Bacteroides thetaiotaomicron BT_0630 (Exodeoxyribonuclease)

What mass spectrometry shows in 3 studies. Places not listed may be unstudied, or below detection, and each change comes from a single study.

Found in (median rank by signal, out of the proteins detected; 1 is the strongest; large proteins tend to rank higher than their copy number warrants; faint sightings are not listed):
  cultured cells  no. 760 of 2000 (3 studies, 560 to 1400)
  cultured cells (Bacteroides thetaiotaomicron with Agathobacter rectalis)  no. 810 of 2000 (1 study)

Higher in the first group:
  Bacteroides thetaiotaomicron VPI-5482 cultures in minimal medium; mucin vs glucose as sole carbon source: 1.5x (n=3)
  whole cells of Bacteroides thetaiotaomicron VPI-5482; rokA (glucokinase) deletion vs wild type: 2.3x (n=5)
  whole cells of Bacteroides thetaiotaomicron VPI-5482; rokA deletion in ppGpp0 background vs ppGpp0 alone: 1.6x (n=6)